**Tb927.3.4790 Aminopeptidase M1, putative, Trypanosoma brucei [Tb927.3.4790:mRNA-p1]**

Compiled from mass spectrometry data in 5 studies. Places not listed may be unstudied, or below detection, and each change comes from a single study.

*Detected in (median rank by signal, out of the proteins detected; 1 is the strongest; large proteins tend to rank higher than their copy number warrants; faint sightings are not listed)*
bloodstream form — #410 of 3900 (1 study)
cultured cells — #480 of 3600 (3 studies, 320 to 480)

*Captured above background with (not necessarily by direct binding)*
TbVPS23 pull-down vs untagged control pull-down — anti-GFP pull-downs from cryomilled Trypanosoma brucei cells — quantified only in TbVPS23 bait (n=2)